## Proteome of human KBM7 leukemia cells treated with the withanolide analogue orpinolide (W7) or vehicle [1-260 of 7549]

KBM7 is a near-haploid human cell line derived from chronic myeloid leukemia and grown in suspension. Cells were exposed for 8 hours to 1 µM of the synthetic withanolide analogue W7, later named orpinolide, or to the DMSO vehicle, and whole-cell lysates were analysed together. Orpinolide binds and inhibits the oxysterol-binding protein OSBP, which exchanges cholesterol and phosphatidylinositol 4-phosphate between the endoplasmic reticulum and the Golgi. This page treats both conditions as a single pooled sample.

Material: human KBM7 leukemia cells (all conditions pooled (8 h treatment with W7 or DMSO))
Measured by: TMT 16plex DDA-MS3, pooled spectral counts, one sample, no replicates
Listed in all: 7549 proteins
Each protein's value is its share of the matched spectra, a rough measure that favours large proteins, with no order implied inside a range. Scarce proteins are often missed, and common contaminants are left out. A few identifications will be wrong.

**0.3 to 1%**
ACTB – Actin, cytoplasmic 1
ENO1 – Alpha-enolase
HSP90AB1 – Heat shock protein HSP 90-beta
HSPA8 – Heat shock cognate 71 kDa protein
HSPD1 – 60 kDa heat shock protein, mitochondrial
MYH9 – Myosin-9
PGK1 – Phosphoglycerate kinase 1

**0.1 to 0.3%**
ACTN4 – Alpha-actinin-4
AHNAK – Neuroblast differentiation-associated protein AHNAK
ALDOA – Fructose-bisphosphate aldolase A
ATP5F1A – ATP synthase F(1) complex subunit alpha, mitochondrial
ATP5F1B – ATP synthase F(1) complex subunit beta, mitochondrial
CALR – Calreticulin
CCT2 – T-complex protein 1 subunit beta
CCT5 – T-complex protein 1 subunit epsilon
CHD4 – Chromodomain-helicase-DNA-binding protein 4
CLTC – Clathrin heavy chain 1
DHX9 – ATP-dependent RNA helicase A
DYNC1H1 – Cytoplasmic dynein 1 heavy chain 1
EEF1A1 – Elongation factor 1-alpha 1
EEF2 – Elongation factor 2
EIF4A1 – Eukaryotic initiation factor 4A-I
FASN – Fatty acid synthase
FLNA – Filamin-A
FLNB – Filamin-B
GAPDH – Glyceraldehyde-3-phosphate dehydrogenase
GCN1 – Stalled ribosome sensor GCN1
H2AX – Histone H2AX
H2BC21 – Histone H2B type 2-E
H3C1 – Histone H3.1
H4C1 – Histone H4
HNRNPA2B1 – Heterogeneous nuclear ribonucleoproteins A2/B1
HNRNPC – Heterogeneous nuclear ribonucleoproteins C1/C2
HNRNPH1 – Heterogeneous nuclear ribonucleoprotein H
HNRNPK – Heterogeneous nuclear ribonucleoprotein K
HNRNPL – Heterogeneous nuclear ribonucleoprotein L
HNRNPM – Heterogeneous nuclear ribonucleoprotein M
HNRNPU – Heterogeneous nuclear ribonucleoprotein U
HSP90AA1 – Heat shock protein HSP 90-alpha
HSP90B1 – Endoplasmin
HSPA5 – Endoplasmic reticulum chaperone BiP
HSPA9 – Stress-70 protein, mitochondrial
HUWE1 – E3 ubiquitin-protein ligase HUWE1
ILF3 – Interleukin enhancer-binding factor 3
IQGAP1 – Ras GTPase-activating-like protein IQGAP1
LCP1 – Plastin-2
LDHA – L-lactate dehydrogenase A chain
LMNB1 – Lamin-B1
LRPPRC – Leucine-rich PPR motif-containing protein, mitochondrial
MACF1 – Microtubule-actin cross-linking factor 1, isoforms 1/2/3/4/5
MCM2 – DNA replication licensing factor MCM2
MKI67 – Proliferation marker protein Ki-67
MSN – Moesin
NASP – Nuclear autoantigenic sperm protein
NCL – Nucleolin
NPM1 – Nucleophosmin
NUMA1 – Nuclear mitotic apparatus protein 1
PKM – Pyruvate kinase PKM
PLEC – Plectin
PPIA – Peptidyl-prolyl cis-trans isomerase A
PRKDC – DNA-dependent protein kinase catalytic subunit
PRPF8 – Pre-mRNA-processing-splicing factor 8
RANBP2 – E3 SUMO-protein ligase RanBP2
RPS27A – Ubiquitin-ribosomal protein eS31 fusion protein
SNRNP200 – U5 small nuclear ribonucleoprotein 200 kDa helicase
SPTAN1 – Spectrin alpha chain, non-erythrocytic 1
SPTBN1 – Spectrin beta chain, non-erythrocytic 1
STIP1 – Stress-induced-phosphoprotein 1
TLN1 – Talin-1
TOP2B – DNA topoisomerase 2-beta
TPI1 – Triosephosphate isomerase
TPR – Nucleoprotein TPR
TUBA1C – Tubulin alpha-1C chain
TUBB – Tubulin beta chain
UBA1 – Ubiquitin-like modifier-activating enzyme 1
VCP – Transitional endoplasmic reticulum ATPase
VIM – Vimentin
XRCC6 – X-ray repair cross-complementing protein 6
YWHAE – 14-3-3 protein epsilon
YWHAZ – 14-3-3 protein zeta/delta

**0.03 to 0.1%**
AARS1 – Alanine--tRNA ligase, cytoplasmic
ACAT1 – Acetyl-CoA acetyltransferase, mitochondrial
ACLY – ATP-citrate synthase
ACTC1 – Actin, alpha cardiac muscle 1
ACTN1 – Alpha-actinin-1
ADAR – Double-stranded RNA-specific adenosine deaminase
AHCY – Adenosylhomocysteinase
AKAP9 – A-kinase anchor protein 9
ATIC – Bifunctional purine biosynthesis protein ATIC
ATP1A1 – Sodium/potassium-transporting ATPase subunit alpha-1
ATP2A2 – Sarcoplasmic/endoplasmic reticulum calcium ATPase 2
ATRX – Transcriptional regulator ATRX
BOD1L1 – Biorientation of chromosomes in cell division protein 1-like 1
C1QBP – Complement component 1 Q subcomponent-binding protein, mitochondrial
CAD – Multifunctional protein CAD
CAND1 – Cullin-associated NEDD8-dissociated protein 1
CANX – Calnexin
CAP1 – Adenylyl cyclase-associated protein 1
CCAR2 – Cell cycle and apoptosis regulator protein 2
CCT3 – T-complex protein 1 subunit gamma
CCT4 – T-complex protein 1 subunit delta
CCT6A – T-complex protein 1 subunit zeta
CCT7 – T-complex protein 1 subunit eta
CCT8 – T-complex protein 1 subunit theta
CENPF – Centromere protein F
CFL1 – Cofilin-1
CKAP5 – Cytoskeleton-associated protein 5
CLIC1 – Chloride intracellular channel protein 1
COPA – Coatomer subunit alpha
COPB1 – Coatomer subunit beta
COPB2 – Coatomer subunit beta'
CSDE1 – Cold shock domain-containing protein E1
CSE1L – Exportin-2
DARS1 – Aspartate--tRNA ligase, cytoplasmic
DDB1 – DNA damage-binding protein 1
DDX17 – Probable ATP-dependent RNA helicase DDX17
DDX18 – ATP-dependent RNA helicase DDX18
DDX21 – Nucleolar RNA helicase 2
DDX39A – ATP-dependent RNA helicase DDX39A
DDX3X – ATP-dependent RNA helicase DDX3X
DHX15 – ATP-dependent RNA helicase DHX15
DIAPH1 – Protein diaphanous homolog 1
DNMT1 – DNA (cytosine-5)-methyltransferase 1
DOCK2 – Dedicator of cytokinesis protein 2
DPYSL2 – Dihydropyrimidinase-related protein 2
DYNLL1 – Dynein light chain 1, cytoplasmic
EEF1G – Elongation factor 1-gamma
EFTUD2 – 116 kDa U5 small nuclear ribonucleoprotein component
EIF3A – Eukaryotic translation initiation factor 3 subunit A
EIF3B – Eukaryotic translation initiation factor 3 subunit B
EIF3C – Eukaryotic translation initiation factor 3 subunit C
EIF4G1 – Eukaryotic translation initiation factor 4 gamma 1
EPRS1 – Bifunctional glutamate/proline--tRNA ligase
FKBP4 – Peptidyl-prolyl cis-trans isomerase FKBP4
FLNC – Filamin-C
FSCN1 – Fascin
GANAB – Neutral alpha-glucosidase AB
GDI2 – Rab GDP dissociation inhibitor beta
GMPS – GMP synthase [glutamine-hydrolyzing]
GOLGB1 – Golgin subfamily B member 1
GPI – Glucose-6-phosphate isomerase
GSTP1 – Glutathione S-transferase P
GTF2I – General transcription factor II-I
H1-3 – Histone H1.3
HDLBP – Vigilin
HMGB1 – High mobility group protein B1
HMGN5 – High mobility group nucleosome-binding domain-containing protein 5
HNRNPA1 – Heterogeneous nuclear ribonucleoprotein A1
HNRNPA3 – Heterogeneous nuclear ribonucleoprotein A3
HNRNPF – Heterogeneous nuclear ribonucleoprotein F
HNRNPR – Heterogeneous nuclear ribonucleoprotein R
HNRNPUL2 – Heterogeneous nuclear ribonucleoprotein U-like protein 2
HSPA1A – Heat shock 70 kDa protein 1A
HSPA4 – Heat shock 70 kDa protein 4
HSPH1 – Heat shock protein 105 kDa
HTATSF1 – 17S U2 SnRNP complex component HTATSF1
HYOU1 – Hypoxia up-regulated protein 1
IARS1 – Isoleucine--tRNA ligase, cytoplasmic
IDH2 – Isocitrate dehydrogenase [NADP], mitochondrial
IMMT – MICOS complex subunit MIC60
IPO5 – Importin-5
IQGAP2 – Ras GTPase-activating-like protein IQGAP2
KHSRP – Far upstream element-binding protein 2
KIF5B – Kinesin-1 heavy chain
KPNB1 – Importin subunit beta-1
KTN1 – Kinectin
LARP1 – La-related protein 1
LARS1 – Leucine--tRNA ligase, cytoplasmic
LDHB – L-lactate dehydrogenase B chain
MAP4 – Microtubule-associated protein 4
MATR3 – Matrin-3
MCM3 – DNA replication licensing factor MCM3
MCM4 – DNA replication licensing factor MCM4
MCM5 – DNA replication licensing factor MCM5
MCM6 – DNA replication licensing factor MCM6
MCM7 – DNA replication licensing factor MCM7
MDH2 – Malate dehydrogenase, mitochondrial
MDN1 – Midasin
MTDH – Protein LYRIC
MTHFD1 – C-1-tetrahydrofolate synthase, cytoplasmic
MYBBP1A – Myb-binding protein 1A
MYH10 – Myosin-10
NONO – Non-POU domain-containing octamer-binding protein
NOP56 – Nucleolar protein 56
P4HB – Protein disulfide-isomerase
PA2G4 – Proliferation-associated protein 2G4
PABPC1 – Polyadenylate-binding protein 1
PARP1 – Poly [ADP-ribose] polymerase 1
PCBP1 – Poly(rC)-binding protein 1
PCM1 – Pericentriolar material 1 protein
PDCD6IP – Programmed cell death 6-interacting protein
PDIA3 – Protein disulfide-isomerase A3
PDIA4 – Protein disulfide-isomerase A4
PFAS – Phosphoribosylformylglycinamidine synthase
PFN1 – Profilin-1
PGAM1 – Phosphoglycerate mutase 1
PPIB – Peptidyl-prolyl cis-trans isomerase B
PRDX1 – Peroxiredoxin-1
PRRC2C – Protein PRRC2C
PSIP1 – PC4 and SFRS1-interacting protein
PSMD1 – 26S proteasome non-ATPase regulatory subunit 1
PTBP1 – Polypyrimidine tract-binding protein 1
PTMA – Prothymosin alpha
PTPRC – Receptor-type tyrosine-protein phosphatase C
PUF60 – Poly(U)-binding-splicing factor PUF60
PYGL – Glycogen phosphorylase, liver form
RACK1 – Small ribosomal subunit protein RACK1
RIF1 – Telomere-associated protein RIF1
RNF213 – E3 ubiquitin-protein ligase RNF213
RPL3 – Large ribosomal subunit protein uL3
RPL4 – Large ribosomal subunit protein uL4
RPL5 – Large ribosomal subunit protein uL18
RPL6 – Large ribosomal subunit protein eL6
RPL7 – Large ribosomal subunit protein uL30
RPN1 – Dolichyl-diphosphooligosaccharide--protein glycosyltransferase subunit 1
RPS3 – Small ribosomal subunit protein uS3
RPS3A – Small ribosomal subunit protein eS1
RPS4X – Small ribosomal subunit protein eS4, X isoform
RPSA – Small ribosomal subunit protein uS2
RRBP1 – Ribosome-binding protein 1
RSF1 – Remodeling and spacing factor 1
SERBP1 – SERPINE1 mRNA-binding protein 1
SF3B1 – Splicing factor 3B subunit 1
SF3B2 – Splicing factor 3B subunit 2
SF3B3 – Splicing factor 3B subunit 3
SFPQ – Splicing factor, proline- and glutamine-rich
SHMT2 – Serine hydroxymethyltransferase, mitochondrial
SLC25A5 – ADP/ATP translocase 2
SMARCA5 – SWI/SNF-related matrix-associated actin-dependent regulator of chromatin subfamily A member 5
SMARCC1 – SWI/SNF complex subunit SMARCC1
SMC1A – Structural maintenance of chromosomes protein 1A
SMC2 – Structural maintenance of chromosomes protein 2
SMC3 – Structural maintenance of chromosomes protein 3
SND1 – Staphylococcal nuclease domain-containing protein 1
SRRM2 – Serine/arginine repetitive matrix protein 2
SSB – Lupus La protein
SUPT16H – FACT complex subunit SPT16
TAGLN2 – Transgelin-2
TCP1 – T-complex protein 1 subunit alpha
TFRC – Transferrin receptor protein 1
TKT – Transketolase
TMPO – Lamina-associated polypeptide 2, isoform alpha
TOP1 – DNA topoisomerase 1
TOP2A – DNA topoisomerase 2-alpha
TP53BP1 – TP53-binding protein 1
TPM3 – Tropomyosin alpha-3 chain
TPP2 – Tripeptidyl-peptidase 2
TRIM28 – Transcription intermediary factor 1-beta
TUBA1A – Tubulin alpha-1A chain
UBR4 – E3 ubiquitin-protein ligase UBR4
UPF1 – Regulator of nonsense transcripts 1
VCL – Vinculin
VDAC1 – Non-selective voltage-gated ion channel VDAC1
VDAC2 – Non-selective voltage-gated ion channel VDAC2
VDAC3 – Non-selective voltage-gated ion channel VDAC3
VPS13C – Intermembrane lipid transfer protein VPS13C
XPO1 – Exportin-1
XRCC5 – X-ray repair cross-complementing protein 5
YBX1 – Y-box-binding protein 1
YWHAQ – 14-3-3 protein theta

The most frequently detected proteins are those expected of a proliferating cell line: actin, tubulins, HSP70 and HSP90 chaperones, glycolytic enzymes such as enolase, PGK1, pyruvate kinase and GAPDH, translation elongation factors and histones. Plastin-2 (LCP1), a leukocyte-type actin-bundling protein, fits the blood-cell origin of the line. Values are each protein's share of all spectral counts in the pooled sample, not absolute amounts. Because ranking is by spectral counts, very large proteins such as DNA-PKcs (PRKDC), cytoplasmic dynein heavy chain, plectin and MACF1 rank higher than their molar abundance alone would place them.